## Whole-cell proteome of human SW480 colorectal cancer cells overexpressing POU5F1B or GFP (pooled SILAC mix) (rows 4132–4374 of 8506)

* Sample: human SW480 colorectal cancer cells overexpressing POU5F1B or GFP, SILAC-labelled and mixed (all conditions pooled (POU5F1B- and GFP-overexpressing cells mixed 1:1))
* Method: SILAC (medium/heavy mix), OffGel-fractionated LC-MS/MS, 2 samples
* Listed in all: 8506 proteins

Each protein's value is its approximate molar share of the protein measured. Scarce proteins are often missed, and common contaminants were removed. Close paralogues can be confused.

* KLC2, Kinesin light chain 2; 19 ppm
* WARS2, Tryptophan--tRNA ligase, mitochondrial; 19 ppm
* HSF1, Heat shock factor protein 1; 19 ppm
* TFB1M, Dimethyladenosine transferase 1, mitochondrial; 19 ppm
* PPP4R3B, Serine/threonine-protein phosphatase 4 regulatory subunit 3B; 19 ppm
* HAUS2, HAUS augmin-like complex subunit 2; 19 ppm
* LEMD3, Inner nuclear membrane protein Man1; 19 ppm
* RANBP6, Ran-binding protein 6; 19 ppm
* TTC19, Tetratricopeptide repeat protein 19, mitochondrial; 19 ppm
* FAM204A, Protein FAM204A; 19 ppm
* HMOX1, Heme oxygenase 1; 19 ppm
* ZNHIT2, Zinc finger HIT domain-containing protein 2; 19 ppm
* RETSAT, All-trans-retinol 13,14-reductase; 19 ppm
* MSTO1, Protein misato homolog 1; 19 ppm
* CHPF, Chondroitin sulfate synthase 2; 19 ppm
* TRIM32, E3 ubiquitin-protein ligase TRIM32; 19 ppm
* BCL9L, B-cell CLL/lymphoma 9-like protein; 19 ppm
* FSAF1, 40S small subunit processome assembly factor 1; 19 ppm
* ZC3H18, Zinc finger CCCH domain-containing protein 18; 19 ppm
* TRABD, TraB domain-containing protein; 19 ppm
* THNSL1, Threonine synthase-like 1; 19 ppm
* ATG9A, Autophagy-related protein 9A; 19 ppm
* RBCK1, RanBP-type and C3HC4-type zinc finger-containing protein 1; 19 ppm
* FAS, Tumor necrosis factor receptor superfamily member 6; 19 ppm
* C11orf68, UPF0696 protein C11orf68; 19 ppm
* CASK, Peripheral plasma membrane protein CASK; 19 ppm
* STX16, Syntaxin-16; 19 ppm
* KCT2, Keratinocyte-associated transmembrane protein 2; 19 ppm
* RPP14, Ribonuclease P protein subunit p14; 18 ppm
* INO80E, INO80 complex subunit E; 18 ppm
* MOCS3, Adenylyltransferase and sulfurtransferase MOCS3; 18 ppm
* WDR33, pre-mRNA 3' end processing protein WDR33; 18 ppm
* CHN1, N-chimaerin; 18 ppm
* C8orf82, UPF0598 protein C8orf82; 18 ppm
* RSRC1, Serine/Arginine-related protein 53; 18 ppm
* HEATR3, HEAT repeat-containing protein 3; 18 ppm
* TGFBRAP1, Transforming growth factor-beta receptor-associated protein 1; 18 ppm
* DUSP12, Dual specificity protein phosphatase 12; 18 ppm
* ATP11C, Phospholipid-transporting ATPase IG; 18 ppm
* TUBB8, Tubulin beta-8 chain; 18 ppm
* HGH1, Protein HGH1 homolog; 18 ppm
* NCAPG2, Condensin-2 complex subunit G2; 18 ppm
* AGFG2, Arf-GAP domain and FG repeat-containing protein 2; 18 ppm
* TARS2, Threonine--tRNA ligase, mitochondrial; 18 ppm
* HDAC3, Histone deacetylase 3; 18 ppm
* ASB6, Ankyrin repeat and SOCS box protein 6; 18 ppm
* LNPK, Endoplasmic reticulum junction formation protein lunapark; 18 ppm
* ANKRD54, Ankyrin repeat domain-containing protein 54; 18 ppm
* TP53BP1, TP53-binding protein 1; 18 ppm
* DHX40, Probable ATP-dependent RNA helicase DHX40; 18 ppm
* TP53BP2, Apoptosis-stimulating of p53 protein 2; 18 ppm
* RFLNB, Refilin-B; 18 ppm
* EXOC6, Exocyst complex component 6; 18 ppm
* NSRP1, Nuclear speckle splicing regulatory protein 1; 18 ppm
* RASA2, Ras GTPase-activating protein 2; 18 ppm
* VPS37B, Vacuolar protein sorting-associated protein 37B; 18 ppm
* ANAPC10, Anaphase-promoting complex subunit 10; 18 ppm
* FAM210B, Protein FAM210B, mitochondrial; 18 ppm
* CRELD2, Protein disulfide isomerase CRELD2; 18 ppm
* MED1, Mediator of RNA polymerase II transcription subunit 1; 18 ppm
* SEPTIN4, Septin-4; 18 ppm
* CYP2S1, Cytochrome P450 2S1; 18 ppm
* SNAPIN, SNARE-associated protein Snapin; 18 ppm
* RIOK3, Serine/threonine-protein kinase RIO3; 18 ppm
* TMEM9B, Transmembrane protein 9B; 18 ppm
* PSMB10, Proteasome subunit beta type-10; 18 ppm
* PARVB, Beta-parvin; 18 ppm
* NSMCE2, E3 SUMO-protein ligase NSE2; 18 ppm
* OTUD5, OTU domain-containing protein 5; 18 ppm
* TSR3, 18S rRNA aminocarboxypropyltransferase; 18 ppm
* LAGE3, EKC/KEOPS complex subunit LAGE3; 18 ppm
* SYNRG, Synergin gamma; 18 ppm
* TACSTD2, Tumor-associated calcium signal transducer 2; 18 ppm
* KIAA1143, Uncharacterized protein KIAA1143; 18 ppm
* TOPBP1, DNA topoisomerase 2-binding protein 1; 18 ppm
* CEMIP2, Cell surface hyaluronidase CEMIP2; 18 ppm
* ZC3H4, Zinc finger CCCH domain-containing protein 4; 18 ppm
* CRAMP1, Protein cramped-like; 18 ppm
* MEN1, Menin; 18 ppm
* CLIP2, CAP-Gly domain-containing linker protein 2; 18 ppm
* RAB8B, Ras-related protein Rab-8B; 18 ppm
* DCBLD2, Discoidin, CUB and LCCL domain-containing protein 2; 18 ppm
* HMGXB4, HMG domain-containing protein 4; 18 ppm
* ETFRF1, Electron transfer flavoprotein regulatory factor 1; 18 ppm
* NRM, Nurim; 18 ppm
* INTS10, Integrator complex subunit 10; 18 ppm
* TAF9B, Transcription initiation factor TFIID subunit 9B; 18 ppm
* COMMD3, COMM domain-containing protein 3; 18 ppm
* TMED8, Protein TMED8; 18 ppm
* NVL, Nuclear valosin-containing protein-like; 18 ppm
* CNOT11, CCR4-NOT transcription complex subunit 11; 18 ppm
* ATL1, Atlastin-1; 18 ppm
* DPH2, 2-(3-amino-3-carboxypropyl)histidine synthase subunit 2; 18 ppm
* TFPT, TCF3 fusion partner; 18 ppm
* PTDSS2, Phosphatidylserine synthase 2; 18 ppm
* PRPF38B, Pre-mRNA-splicing factor 38B; 18 ppm
* CYTH3, Cytohesin-3; 18 ppm
* ERI1, 3'-5' exoribonuclease 1; 18 ppm
* ARMC8, Armadillo repeat-containing protein 8; 18 ppm
* RBMX2, RNA-binding motif protein, X-linked 2; 18 ppm
* INTS6, Integrator complex subunit 6; 18 ppm
* EXOC8, Exocyst complex component 8; 18 ppm
* NSMCE3, Non-structural maintenance of chromosomes element 3 homolog; 18 ppm
* VMA22, Vacuolar ATPase assembly protein VMA22; 18 ppm
* UQCC2, Ubiquinol-cytochrome c reductase complex assembly factor 2; 18 ppm
* ATRX, Transcriptional regulator ATRX; 18 ppm
* VPS33B, Vacuolar protein sorting-associated protein 33B; 18 ppm
* STXBP6, Syntaxin-binding protein 6; 18 ppm
* AKAP8, A-kinase anchor protein 8; 17 ppm
* RIMOC1, RAB7A-interacting MON1-CCZ1 complex subunit 1; 17 ppm
* RHOF, Rho-related GTP-binding protein RhoF; 17 ppm
* TNIP1, TNFAIP3-interacting protein 1; 17 ppm
* PDF, Peptide deformylase, mitochondrial; 17 ppm
* POP7, Ribonuclease P protein subunit p20; 17 ppm
* EPN2, Epsin-2; 17 ppm
* RDH14, Retinol dehydrogenase 14; 17 ppm
* BAZ2A, Bromodomain adjacent to zinc finger domain protein 2A; 17 ppm
* ASAP2, Arf-GAP with SH3 domain, ANK repeat and PH domain-containing protein 2; 17 ppm
* GTPBP6, Putative GTP-binding protein 6; 17 ppm
* SLC25A32, Solute carrier family 25 member 32; 17 ppm
* GLMP, Glycosylated lysosomal membrane protein; 17 ppm
* GUF1, Translation factor GUF1, mitochondrial; 17 ppm
* C1GALT1, Glycoprotein-N-acetylgalactosamine 3-beta-galactosyltransferase 1; 17 ppm
* GATB, Glutamyl-tRNA(Gln) amidotransferase subunit B, mitochondrial; 17 ppm
* ZNF787, Zinc finger protein 787; 17 ppm
* CNOT6, CCR4-NOT transcription complex subunit 6; 17 ppm
* WAC, WW domain-containing adapter protein with coiled-coil; 17 ppm
* HDDC2, 5'-deoxynucleotidase HDDC2; 17 ppm
* CDK12, Cyclin-dependent kinase 12; 17 ppm
* GLA, Alpha-galactosidase A; 17 ppm
* ITM2B, Integral membrane protein 2B; 17 ppm
* PTDSS1, Phosphatidylserine synthase 1; 17 ppm
* MPP1, 55 kDa erythrocyte membrane protein; 17 ppm
* RNF25, E3 ubiquitin-protein ligase RNF25; 17 ppm
* DCAF16, DDB1- and CUL4-associated factor 16; 17 ppm
* FHL3, Four and a half LIM domains protein 3; 17 ppm
* CHMP2B, Charged multivesicular body protein 2b; 17 ppm
* MT-ND5, NADH-ubiquinone oxidoreductase chain 5; 17 ppm
* FAM20B, Glycosaminoglycan xylosylkinase; 17 ppm
* ACTR8, Actin-related protein 8; 17 ppm
* ATXN3, Ataxin-3; 17 ppm
* MEST, Mesoderm-specific transcript homolog protein; 17 ppm
* DAXX, Death domain-associated protein 6; 17 ppm
* BSDC1, BSD domain-containing protein 1; 17 ppm
* NUDT16, U8 snoRNA-decapping enzyme; 17 ppm
* CLDND1, Claudin domain-containing protein 1; 17 ppm
* INTS7, Integrator complex subunit 7; 17 ppm
* KCTD9, BTB/POZ domain-containing protein KCTD9; 17 ppm
* CDK17, Cyclin-dependent kinase 17; 17 ppm
* FUNDC1, FUN14 domain-containing protein 1; 17 ppm
* ASCC3, Activating signal cointegrator 1 complex subunit 3; 17 ppm
* TBC1D9B, TBC1 domain family member 9B; 17 ppm
* GTF2H4, General transcription factor IIH subunit 4; 17 ppm
* HAUS1, HAUS augmin-like complex subunit 1; 17 ppm
* TAGLN, Transgelin; 17 ppm
* RHBDD2, Rhomboid domain-containing protein 2; 17 ppm
* CDK5RAP1, Mitochondrial tRNA methylthiotransferase CDK5RAP1; 17 ppm
* BRD3, Bromodomain-containing protein 3; 17 ppm
* TEAD1, Transcriptional enhancer factor TEF-1; 17 ppm
* TWSG1, Twisted gastrulation protein homolog 1; 17 ppm
* PIK3R4, Phosphoinositide 3-kinase regulatory subunit 4; 17 ppm
* DLG3, Disks large homolog 3; 17 ppm
* PPIL2, RING-type E3 ubiquitin-protein ligase PPIL2; 17 ppm
* SLU7, Pre-mRNA-splicing factor SLU7; 17 ppm
* UBE2L6, Ubiquitin/ISG15-conjugating enzyme E2 L6; 17 ppm
* TPRN, Taperin; 17 ppm
* EYA3, Protein phosphatase EYA3; 17 ppm
* EPS15, Epidermal growth factor receptor substrate 15; 17 ppm
* BCL2L12, Bcl-2-like protein 12; 17 ppm
* REEP3, Receptor expression-enhancing protein 3; 17 ppm
* CRLF3, Cytokine receptor-like factor 3; 17 ppm
* CCNB2, G2/mitotic-specific cyclin-B2; 17 ppm
* TBC1D4, TBC1 domain family member 4; 17 ppm
* VIPAS39, Spermatogenesis-defective protein 39 homolog; 17 ppm
* CLCN7, H(+)/Cl(-) exchange transporter 7; 17 ppm
* USP16, Ubiquitin carboxyl-terminal hydrolase 16; 17 ppm
* PINX1, PIN2/TERF1-interacting telomerase inhibitor 1; 17 ppm
* RBM15B, Putative RNA-binding protein 15B; 17 ppm
* C1GALT1C1, C1GALT1-specific chaperone 1; 17 ppm
* ATP6V0A2, V-type proton ATPase 116 kDa subunit a 2; 17 ppm
* ZNF598, E3 ubiquitin-protein ligase ZNF598; 17 ppm
* NAB1, NGFI-A-binding protein 1; 17 ppm
* LSM14A, Protein LSM14 homolog A; 17 ppm
* CAPN7, Calpain-7; 17 ppm
* CASTOR2, Cytosolic arginine sensor for mTORC1 subunit 2; 17 ppm
* PANX1, Pannexin-1; 17 ppm
* AMPD3, AMP deaminase 3; 17 ppm
* MTMR6, Phosphatidylinositol-3,5-bisphosphate 3-phosphatase MTMR6; 17 ppm
* KDM5C, Lysine-specific demethylase 5C; 17 ppm
* SLC33A1, Acetyl-coenzyme A transporter 1; 17 ppm
* STARD4, StAR-related lipid transfer protein 4; 17 ppm
* MYO5A, Unconventional myosin-Va; 17 ppm
* TIMELESS, Protein timeless homolog; 17 ppm
* IQSEC1, IQ motif and SEC7 domain-containing protein 1; 17 ppm
* TLCD3A, TLC domain-containing protein 3A; 17 ppm
* MGAT2, Alpha-1,6-mannosyl-glycoprotein 2-beta-N-acetylglucosaminyltransferase; 16 ppm
* CLK1, Dual specificity protein kinase CLK1; 16 ppm
* WASHC2A, WASH complex subunit 2A; 16 ppm
* MED30, Mediator of RNA polymerase II transcription subunit 30; 16 ppm
* KIF3A, Kinesin-like protein KIF3A; 16 ppm
* WDFY1, WD repeat and FYVE domain-containing protein 1; 16 ppm
* SMG8, Nonsense-mediated mRNA decay factor SMG8; 16 ppm
* ENPP4, Bis(5'-adenosyl)-triphosphatase ENPP4; 16 ppm
* PDPR, Pyruvate dehydrogenase phosphatase regulatory subunit, mitochondrial; 16 ppm
* KIF3B, Kinesin-like protein KIF3B; 16 ppm
* PDCD4, Programmed cell death protein 4; 16 ppm
* ADA, Adenosine deaminase; 16 ppm
* C1orf174, UPF0688 protein C1orf174; 16 ppm
* TDRKH, Tudor and KH domain-containing protein; 16 ppm
* ATR, Serine/threonine-protein kinase ATR; 16 ppm
* RPTOR, Regulatory-associated protein of mTOR; 16 ppm
* RABL6, Rab-like protein 6; 16 ppm
* OCLN, Occludin; 16 ppm
* ARID1A, AT-rich interactive domain-containing protein 1A; 16 ppm
* PCCA, Propionyl-CoA carboxylase alpha chain, mitochondrial; 16 ppm
* WDR6, tRNA (34-2'-O)-methyltransferase regulator WDR6; 16 ppm
* RUNX1, Runt-related transcription factor 1; 16 ppm
* GTF2H3, General transcription factor IIH subunit 3; 16 ppm
* FDX1, Adrenodoxin, mitochondrial; 16 ppm
* KIF21A, Kinesin-like protein KIF21A; 16 ppm
* WDR89, WD repeat-containing protein 89; 16 ppm
* CUEDC2, CUE domain-containing protein 2; 16 ppm
* MSRB3, Methionine-R-sulfoxide reductase B3; 16 ppm
* CD276, CD276 antigen; 16 ppm
* EIF2AK4, eIF-2-alpha kinase GCN2; 16 ppm
* ACAP2, Arf-GAP with coiled-coil, ANK repeat and PH domain-containing protein 2; 16 ppm
* GLB1L2, Beta-galactosidase-1-like protein 2; 16 ppm
* SPECC1, Cytospin-B; 16 ppm
* NARF, Nuclear prelamin A recognition factor; 16 ppm
* RNASEH1, Ribonuclease H1; 16 ppm
* MED31, Mediator of RNA polymerase II transcription subunit 31; 16 ppm
* HIP1R, Huntingtin-interacting protein 1-related protein; 16 ppm
* ZMYND8, MYND-type zinc finger-containing chromatin reader ZMYND8; 16 ppm
* SHCBP1, SHC SH2 domain-binding protein 1; 16 ppm
* EPB41L5, Band 4.1-like protein 5; 16 ppm
* RPF1, Ribosome production factor 1; 16 ppm
* AKAP17A, A-kinase anchor protein 17A; 16 ppm
* KNOP1, Lysine-rich nucleolar protein 1; 16 ppm
* UEVLD, Ubiquitin-conjugating enzyme E2 variant 3; 16 ppm
* TAX1BP1, Tax1-binding protein 1; 16 ppm
* ABCC4, ATP-binding cassette sub-family C member 4; 16 ppm
* EXD2, Exonuclease 3'-5' domain-containing protein 2; 16 ppm
* AP4S1, AP-4 complex subunit sigma-1; 16 ppm